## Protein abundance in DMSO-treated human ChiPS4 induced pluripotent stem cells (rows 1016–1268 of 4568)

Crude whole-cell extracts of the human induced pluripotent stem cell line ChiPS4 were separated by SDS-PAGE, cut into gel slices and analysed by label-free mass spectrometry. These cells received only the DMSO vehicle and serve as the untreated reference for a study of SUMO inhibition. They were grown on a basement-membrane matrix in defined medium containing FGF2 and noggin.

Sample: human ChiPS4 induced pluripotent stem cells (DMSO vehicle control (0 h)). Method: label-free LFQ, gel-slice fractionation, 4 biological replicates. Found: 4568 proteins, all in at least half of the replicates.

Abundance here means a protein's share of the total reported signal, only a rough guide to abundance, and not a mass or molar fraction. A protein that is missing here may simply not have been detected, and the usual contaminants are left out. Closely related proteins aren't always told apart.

| Rank | Symbol | Protein name | Abundance (%) |
| --- | --- | --- | --- |
| 1016 | KPNA6 | Importin subunit alpha-7 | 0.014 |
| 1017 | CYRIB | CYFIP-related Rac1 interactor B | 0.014 |
| 1018 | RPS28 | Small ribosomal subunit protein eS28 | 0.014 |
| 1019 | DCTN1 | Dynactin subunit 1 | 0.013 |
| 1020 | PTBP2 | Polypyrimidine tract-binding protein 2 | 0.013 |
| 1021 | PTPA | Serine/threonine-protein phosphatase 2A activator | 0.013 |
| 1022 | DDX47 | Probable ATP-dependent RNA helicase DDX47 | 0.013 |
| 1023 | ATP5MG | ATP synthase F(0) complex subunit g, mitochondrial | 0.013 |
| 1024 | ADRM1 | Proteasomal ubiquitin receptor ADRM1 | 0.013 |
| 1025 | POLR2H | DNA-directed RNA polymerases I, II, and III subunit RPABC3 | 0.013 |
| 1026 | BCAT1 | Branched-chain-amino-acid aminotransferase, cytosolic | 0.013 |
| 1027 | CBX1 | Chromobox protein homolog 1 | 0.013 |
| 1028 | SIN3A | Paired amphipathic helix protein Sin3a | 0.013 |
| 1029 | SRSF9 | Serine/arginine-rich splicing factor 9 | 0.013 |
| 1030 | PRKAR2A | cAMP-dependent protein kinase type II-alpha regulatory subunit | 0.013 |
| 1031 | SYMPK | Symplekin | 0.013 |
| 1032 | RNPEP | Aminopeptidase B | 0.013 |
| 1033 | PITPNB | Phosphatidylinositol transfer protein beta isoform | 0.013 |
| 1034 | SNX5 | Sorting nexin-5 | 0.013 |
| 1035 | RRP1B | Ribosomal RNA processing protein 1 homolog B | 0.013 |
| 1036 | GSPT1 | Eukaryotic peptide chain release factor GTP-binding subunit ERF3A | 0.013 |
| 1037 | BIRC6 | Dual E2 ubiquitin-conjugating enzyme/E3 ubiquitin-protein ligase BIRC6 | 0.013 |
| 1038 | CRABP2 | Cellular retinoic acid-binding protein 2 | 0.013 |
| 1039 | RPL36 | Large ribosomal subunit protein eL36 | 0.013 |
| 1040 | CLU | Clusterin | 0.013 |
| 1041 | BLMH | Bleomycin hydrolase | 0.013 |
| 1042 | AP1B1 | AP-1 complex subunit beta-1 | 0.013 |
| 1043 | HDGF | Hepatoma-derived growth factor | 0.013 |
| 1044 | GRB2 | Growth factor receptor-bound protein 2 | 0.013 |
| 1045 | ALDH1B1 | Aldehyde dehydrogenase X, mitochondrial | 0.013 |
| 1046 | POLD1 | DNA polymerase delta catalytic subunit | 0.013 |
| 1047 | FTL | Ferritin light chain | 0.013 |
| 1048 | PGRMC1 | Membrane-associated progesterone receptor component 1 | 0.013 |
| 1049 | ADD1 | Alpha-adducin | 0.013 |
| 1050 | UBLCP1 | Ubiquitin-like domain-containing CTD phosphatase 1 | 0.013 |
| 1051 | FKBP8 | Peptidyl-prolyl cis-trans isomerase FKBP8 | 0.013 |
| 1052 | CNPY2 | Protein canopy homolog 2 | 0.013 |
| 1053 | TBRG4 | FAST kinase domain-containing protein 4 | 0.013 |
| 1054 | KDM1A | Lysine-specific histone demethylase 1A | 0.013 |
| 1055 | SGTA | Small glutamine-rich tetratricopeptide repeat-containing protein alpha | 0.013 |
| 1056 | PLD3 | 5'-3' exonuclease PLD3 | 0.013 |
| 1057 | PPT1 | Palmitoyl-protein thioesterase 1 | 0.013 |
| 1058 | AIMP2 | Aminoacyl tRNA synthase complex-interacting multifunctional protein 2 | 0.013 |
| 1059 | NMT1 | Glycylpeptide N-tetradecanoyltransferase 1 | 0.013 |
| 1060 | COPG1 | Coatomer subunit gamma-1 | 0.013 |
| 1061 | ATXN10 | Ataxin-10 | 0.013 |
| 1062 | VTA1 | Vacuolar protein sorting-associated protein VTA1 homolog | 0.013 |
| 1063 | DDX19A | ATP-dependent RNA helicase DDX19A | 0.013 |
| 1064 | RPF2 | Ribosome production factor 2 homolog | 0.013 |
| 1065 | NANS | N-acetylneuraminate-9-phosphate synthase | 0.013 |
| 1066 | LRRC40 | Leucine-rich repeat-containing protein 40 | 0.013 |
| 1067 | UTRN | Utrophin | 0.013 |
| 1068 | PAPSS1 | Bifunctional 3'-phosphoadenosine 5'-phosphosulfate synthase 1 | 0.013 |
| 1069 | PRPF31 | U4/U6 small nuclear ribonucleoprotein Prp31 | 0.013 |
| 1070 | RBM8A | RNA-binding protein 8A | 0.013 |
| 1071 | CDV3 | Protein CDV3 homolog | 0.013 |
| 1072 | AP3B1 | AP-3 complex subunit beta-1 | 0.013 |
| 1073 | OGDH | 2-oxoglutarate dehydrogenase complex component E1 | 0.013 |
| 1074 | HMOX2 | Heme oxygenase 2 | 0.013 |
| 1075 | CASP3 | Caspase-3 | 0.013 |
| 1076 | GYS1 | Glycogen [starch] synthase, muscle | 0.013 |
| 1077 | MRPS22 | Small ribosomal subunit protein mS22 | 0.013 |
| 1078 | PRRC2A | Protein PRRC2A | 0.012 |
| 1079 | NDUFA9 | NADH dehydrogenase [ubiquinone] 1 alpha subcomplex subunit 9, mitochondrial | 0.012 |
| 1080 | TRIP12 | E3 ubiquitin-protein ligase TRIP12 | 0.012 |
| 1081 | SAMHD1 | Deoxynucleoside triphosphate triphosphohydrolase SAMHD1 | 0.012 |
| 1082 | MRPS27 | Small ribosomal subunit protein mS27 | 0.012 |
| 1083 | EIF4E | Eukaryotic translation initiation factor 4E | 0.012 |
| 1084 | PPM1B | Protein phosphatase 1B | 0.012 |
| 1085 | CDC42 | Cell division control protein 42 homolog | 0.012 |
| 1086 | H1-3 | Histone H1.3 | 0.012 |
| 1087 | ZNF638 | Zinc finger protein 638 | 0.012 |
| 1088 | GLG1 | Golgi apparatus protein 1 | 0.012 |
| 1089 | PRPF6 | Pre-mRNA-processing factor 6 | 0.012 |
| 1090 | NUP98 | Nuclear pore complex protein Nup98-Nup96 | 0.012 |
| 1091 | RAVER1 | Ribonucleoprotein PTB-binding 1 | 0.012 |
| 1092 | ELAC2 | Zinc phosphodiesterase ELAC protein 2 | 0.012 |
| 1093 | JUP | Junction plakoglobin | 0.012 |
| 1094 | CPSF6 | Cleavage and polyadenylation specificity factor subunit 6 | 0.012 |
| 1095 | PDXDC1 | Pyridoxal-dependent decarboxylase domain-containing protein 1 | 0.012 |
| 1096 | PNN | Pinin | 0.012 |
| 1097 | ACADM | Medium-chain specific acyl-CoA dehydrogenase, mitochondrial | 0.012 |
| 1098 | EMD | Emerin | 0.012 |
| 1099 | STAT1 | Signal transducer and activator of transcription 1-alpha/beta | 0.012 |
| 1100 | LMAN1 | Protein ERGIC-53 | 0.012 |
| 1101 | DHX30 | ATP-dependent RNA helicase DHX30 | 0.012 |
| 1102 | MYO1C | Unconventional myosin-Ic | 0.012 |
| 1103 | PEDS1-UBE2V1 | HCG2044781 | 0.012 |
| 1104 | DYNC1I2 | Cytoplasmic dynein 1 intermediate chain 2 | 0.012 |
| 1105 | CYFIP1 | Cytoplasmic FMR1-interacting protein 1 | 0.012 |
| 1106 | AHNAK | Neuroblast differentiation-associated protein AHNAK | 0.012 |
| 1107 | CALU | Calumenin | 0.012 |
| 1108 | CDC73 | Parafibromin | 0.012 |
| 1109 | ATAD3A | ATPase family AAA domain-containing protein 3A | 0.012 |
| 1110 | DNAJB11 | DnaJ homolog subfamily B member 11 | 0.012 |
| 1111 | GSR | Glutathione reductase, mitochondrial | 0.012 |
| 1112 | YLPM1 | YLP motif-containing protein 1 | 0.012 |
| 1113 | GSTO1 | Glutathione S-transferase omega-1 | 0.012 |
| 1114 | HNRNPUL1 | Heterogeneous nuclear ribonucleoprotein U-like protein 1 | 0.012 |
| 1115 | NSDHL | Sterol-4-alpha-carboxylate 3-dehydrogenase, decarboxylating | 0.012 |
| 1116 | FAU | Ubiquitin-like FUBI-ribosomal protein eS30 fusion protein | 0.012 |
| 1117 | TMOD3 | Tropomodulin-3 | 0.012 |
| 1118 | LETM1 | Mitochondrial proton/calcium exchanger protein | 0.012 |
| 1119 | NUP107 | Nuclear pore complex protein Nup107 | 0.012 |
| 1120 | LUC7L | Putative RNA-binding protein Luc7-like 1 | 0.012 |
| 1121 | AIFM1 | Apoptosis-inducing factor 1, mitochondrial | 0.012 |
| 1122 | SACM1L | Phosphatidylinositol-3-phosphatase SAC1 | 0.012 |
| 1123 | PLAA | Phospholipase A-2-activating protein | 0.012 |
| 1124 | PFKL | ATP-dependent 6-phosphofructokinase, liver type | 0.012 |
| 1125 | RAC1/RAC2 | Ras-related C3 botulinum toxin substrate 1 | 0.012 |
| 1126 | CUL3 | Cullin-3 | 0.012 |
| 1127 | MRS2 | Magnesium transporter MRS2 homolog, mitochondrial | 0.012 |
| 1128 | EIF5 | Eukaryotic translation initiation factor 5 | 0.012 |
| 1129 | PAFAH1B1 | Platelet-activating factor acetylhydrolase IB subunit beta | 0.012 |
| 1130 | BTF3L4 | Transcription factor BTF3 homolog 4 | 0.012 |
| 1131 | EIF1AX/EIF1AY | Eukaryotic translation initiation factor 1A, X-chromosomal | 0.012 |
| 1132 | BLVRA | Biliverdin reductase A | 0.012 |
| 1133 | ANXA7 | Annexin A7 | 0.012 |
| 1134 | LSM8 | U6 snRNA-associated Sm-like protein LSm8 | 0.012 |
| 1135 | UROD | Uroporphyrinogen decarboxylase | 0.012 |
| 1136 | GGCT | Gamma-glutamylcyclotransferase | 0.012 |
| 1137 | PTK7 | Inactive tyrosine-protein kinase 7 | 0.012 |
| 1138 | SMU1 | WD40 repeat-containing protein SMU1 | 0.012 |
| 1139 | CDH1 | Cadherin-1 | 0.011 |
| 1140 | POLR1A | DNA-directed RNA polymerase I subunit RPA1 | 0.011 |
| 1141 | ARPC1A | Actin related protein 2/3 complex subunit 1A | 0.011 |
| 1142 | SLC2A3/SLC2A14 | Solute carrier family 2, facilitated glucose transporter member 3 | 0.011 |
| 1143 | WDR77 | Methylosome protein WDR77 | 0.011 |
| 1144 | HDHD5 | Haloacid dehalogenase-like hydrolase domain-containing 5 | 0.011 |
| 1145 | STT3A | Dolichyl-diphosphooligosaccharide--protein glycosyltransferase subunit STT3A | 0.011 |
| 1146 | METAP2 | Methionine aminopeptidase 2 | 0.011 |
| 1147 | AQR | RNA helicase aquarius | 0.011 |
| 1148 | LSM3 | U6 snRNA-associated Sm-like protein LSm3 | 0.011 |
| 1149 | ALDH9A1 | 4-trimethylaminobutyraldehyde dehydrogenase | 0.011 |
| 1150 | EMC1 | ER membrane protein complex subunit 1 | 0.011 |
| 1151 | RAB2A | Ras-related protein Rab-2A | 0.011 |
| 1152 | GRHPR | Glyoxylate reductase/hydroxypyruvate reductase | 0.011 |
| 1153 | DIS3 | Exosome complex exonuclease RRP44 | 0.011 |
| 1154 | MARCKS | Myristoylated alanine-rich C-kinase substrate | 0.011 |
| 1155 | NOC2L | Nucleolar complex protein 2 homolog | 0.011 |
| 1156 | PDS5B | Sister chromatid cohesion protein PDS5 homolog B | 0.011 |
| 1157 | UBAP2 | Ubiquitin-associated protein 2 | 0.011 |
| 1158 | NDUFS3 | NADH dehydrogenase [ubiquinone] iron-sulfur protein 3, mitochondrial | 0.011 |
| 1159 | MIF | Macrophage migration inhibitory factor | 0.011 |
| 1160 | MOGS | Mannosyl-oligosaccharide glucosidase | 0.011 |
| 1161 | TUBG1/TUBG2 | Tubulin gamma-1 chain | 0.011 |
| 1162 | RRP9 | U3 small nucleolar RNA-interacting protein 2 | 0.011 |
| 1163 | SORD | Sorbitol dehydrogenase | 0.011 |
| 1164 | POLDIP2 | Polymerase delta-interacting protein 2 | 0.011 |
| 1165 | DHX29 | ATP-dependent RNA helicase DHX29 | 0.011 |
| 1166 | MORF4L1 | Mortality factor 4-like protein 1 | 0.011 |
| 1167 | UQCRFS1/UQCRFS1P1 | Cytochrome b-c1 complex subunit Rieske, mitochondrial | 0.011 |
| 1168 | PICALM | Phosphatidylinositol-binding clathrin assembly protein | 0.011 |
| 1169 | PYCR1 | Pyrroline-5-carboxylate reductase 1, mitochondrial | 0.011 |
| 1170 | CUL1 | Cullin-1 | 0.011 |
| 1171 | ATP6V1E1 | V-type proton ATPase subunit E 1 | 0.011 |
| 1172 | POLR1C | DNA-directed RNA polymerases I and III subunit RPAC1 | 0.011 |
| 1173 | DDAH1 | N(G),N(G)-dimethylarginine dimethylaminohydrolase 1 | 0.011 |
| 1174 | ANP32E | Acidic leucine-rich nuclear phosphoprotein 32 family member E | 0.011 |
| 1175 | GOLGB1 | Golgin subfamily B member 1 | 0.011 |
| 1176 | MAK16 | Protein MAK16 homolog | 0.011 |
| 1177 | SORL1 | Sortilin-related receptor | 0.011 |
| 1178 | CSTF3 | Cleavage stimulation factor subunit 3 | 0.011 |
| 1179 | ISOC2 | Isochorismatase domain-containing protein 2 | 0.011 |
| 1180 | PTPN23 | Tyrosine-protein phosphatase non-receptor type 23 | 0.011 |
| 1181 | NOB1 | RNA-binding protein NOB1 | 0.011 |
| 1182 | NUP50 | Nuclear pore complex protein Nup50 | 0.011 |
| 1183 | PNPT1 | Polyribonucleotide nucleotidyltransferase 1, mitochondrial | 0.011 |
| 1184 | BMS1 | Ribosome biogenesis protein BMS1 homolog | 0.011 |
| 1185 | SYNE2 | Nesprin-2 | 0.011 |
| 1186 | OPA1 | Dynamin-like GTPase OPA1, mitochondrial | 0.011 |
| 1187 | GTPBP1 | GTP-binding protein 1 | 0.011 |
| 1188 | EIF2AK4 | eIF-2-alpha kinase GCN2 | 0.011 |
| 1189 | ARFIP1 | Arfaptin-1 | 0.011 |
| 1190 | LAMB2 | Laminin subunit beta-2 | 0.011 |
| 1191 | FLOT2 | Flotillin-2 | 0.011 |
| 1192 | KPNA3 | Importin subunit alpha-4 | 0.011 |
| 1193 | UBE2G1 | Ubiquitin-conjugating enzyme E2 G1 | 0.011 |
| 1194 | MRPL38 | Large ribosomal subunit protein mL38 | 0.011 |
| 1195 | ACSL3 | Fatty acid CoA ligase Acsl3 | 0.011 |
| 1196 | MYG1 | MYG1 exonuclease | 0.011 |
| 1197 | CARM1 | Histone-arginine methyltransferase CARM1 | 0.011 |
| 1198 | TUBA4A | Tubulin alpha-4A chain | 0.011 |
| 1199 | SOD1 | Superoxide dismutase [Cu-Zn] | 0.011 |
| 1200 | DYNC1LI1 | Cytoplasmic dynein 1 light intermediate chain 1 | 0.011 |
| 1201 | TBL3 | Transducin beta-like protein 3 | 0.011 |
| 1202 | DNAJC7 | DnaJ homolog subfamily C member 7 | 0.011 |
| 1203 | PTBP3 | Polypyrimidine tract-binding protein 3 | 0.011 |
| 1204 | STAT3 | Signal transducer and activator of transcription 3 | 0.011 |
| 1205 | MND1 | Meiotic nuclear division protein 1 homolog | 0.011 |
| 1206 | PAK2 | Serine/threonine-protein kinase PAK 2 | 0.011 |
| 1207 | DNAJB6 | DnaJ homolog subfamily B member 6 | 0.011 |
| 1208 | HPRT1 | Hypoxanthine-guanine phosphoribosyltransferase | 0.011 |
| 1209 | CPSF3 | Cleavage and polyadenylation specificity factor subunit 3 | 0.011 |
| 1210 | PTRH2 | Peptidyl-tRNA hydrolase 2, mitochondrial | 0.01 |
| 1211 | EBNA1BP2 | Probable rRNA-processing protein EBP2 | 0.01 |
| 1212 | TRNT1 | CCA tRNA nucleotidyltransferase 1, mitochondrial | 0.01 |
| 1213 | MMS19 | MMS19 nucleotide excision repair protein homolog | 0.01 |
| 1214 | RO60 | RNA-binding protein RO60 | 0.01 |
| 1215 | ARRB1 | Beta-arrestin-1 | 0.01 |
| 1216 | NAA50 | N-alpha-acetyltransferase 50 | 0.01 |
| 1217 | ENOPH1 | Enolase-phosphatase E1 | 0.01 |
| 1218 | AFG3L2 | Mitochondrial inner membrane m-AAA protease component AFG3L2 | 0.01 |
| 1219 | MAP2K1 | Dual specificity mitogen-activated protein kinase kinase 1 | 0.01 |
| 1220 | FLOT1 | Flotillin-1 | 0.01 |
| 1221 | GCDH | Glutaryl-CoA dehydrogenase, mitochondrial | 0.01 |
| 1222 | MTHFD2 | Bifunctional methylenetetrahydrofolate dehydrogenase/cyclohydrolase, mitochondrial | 0.01 |
| 1223 | PYGB | Glycogen phosphorylase, brain form | 0.01 |
| 1224 | FANCI | Fanconi anemia group I protein | 0.01 |
| 1225 | ALDH2 | Aldehyde dehydrogenase, mitochondrial | 0.01 |
| 1226 | GATAD2A | Transcriptional repressor p66-alpha | 0.01 |
| 1227 | UBA6 | Ubiquitin-like modifier-activating enzyme 6 | 0.01 |
| 1228 | SEC24C | Protein transport protein Sec24C | 0.01 |
| 1229 | NT5DC1 | 5'-nucleotidase domain-containing protein 1 | 0.01 |
| 1230 | ETFB | Electron transfer flavoprotein subunit beta | 0.01 |
| 1231 | GFUS | GDP-L-fucose synthase | 0.01 |
| 1232 | CAPNS1 | Calpain small subunit 1 | 0.01 |
| 1233 | NDUFA5 | NADH dehydrogenase [ubiquinone] 1 alpha subcomplex subunit 5 | 0.01 |
| 1234 | NRDC | Nardilysin | 0.01 |
| 1235 | TMEM33 | Transmembrane protein 33 | 0.01 |
| 1236 | DNAJB1 | DnaJ homolog subfamily B member 1 | 0.01 |
| 1237 | TPX2 | Targeting protein for Xklp2 | 0.01 |
| 1238 | PAPOLA | Poly(A) polymerase alpha | 0.01 |
| 1239 | HEXB | Beta-hexosaminidase subunit beta | 0.01 |
| 1240 | LPCAT1 | Lysophosphatidylcholine acyltransferase 1 | 0.01 |
| 1241 | RHOA | Transforming protein RhoA | 0.01 |
| 1242 | CCAR1 | Cell division cycle and apoptosis regulator protein 1 | 0.01 |
| 1243 | SLTM | SAFB-like transcription modulator | 0.01 |
| 1244 | WASHC2A | WASH complex subunit 2A | 0.01 |
| 1245 | HMGCS1 | Hydroxymethylglutaryl-CoA synthase, cytoplasmic | 0.01 |
| 1246 | ANXA11 | Annexin A11 | 0.01 |
| 1247 | SRP54 | Signal recognition particle subunit SRP54 | 0.01 |
| 1248 | PBDC1 | Protein PBDC1 | 0.01 |
| 1249 | TBC1D15 | TBC1 domain family member 15 | 0.01 |
| 1250 | FTSJ3 | pre-rRNA 2'-O-ribose RNA methyltransferase FTSJ3 | 0.01 |
| 1251 | NUDCD1 | NudC domain-containing protein 1 | 0.01 |
| 1252 | AHCTF1 | Protein ELYS | 0.01 |
| 1253 | RRM2B | Ribonucleoside-diphosphate reductase subunit M2 B | 0.01 |
| 1254 | WDR36 | WD repeat-containing protein 36 | 0.01 |
| 1255 | WDR43 | WD repeat-containing protein 43 | 0.0099 |
| 1256 | MAP4K4 | Mitogen-activated protein kinase kinase kinase kinase 4 | 0.0099 |
| 1257 | RFC2 | Replication factor C subunit 2 | 0.0099 |
| 1258 | ARF4 | ADP-ribosylation factor 4 | 0.0099 |
| 1259 | LUZP1 | Leucine zipper protein 1 | 0.0099 |
| 1260 | TAF15 | TATA-binding protein-associated factor 2N | 0.0099 |
| 1261 | EIF3K | Eukaryotic translation initiation factor 3 subunit K | 0.0099 |
| 1262 | RNPS1 | RNA-binding protein with serine-rich domain 1 | 0.0099 |
| 1263 | BAZ1B | Tyrosine-protein kinase BAZ1B | 0.0099 |
| 1264 | CNP | 2',3'-cyclic-nucleotide 3'-phosphodiesterase | 0.0098 |
| 1265 | PFKM | ATP-dependent 6-phosphofructokinase, muscle type | 0.0098 |
| 1266 | FBLN1 | Fibulin-1 | 0.0098 |
| 1267 | RAB5A | Ras-related protein Rab-5A | 0.0098 |
| 1268 | SNRPF | Small nuclear ribonucleoprotein F | 0.0098 |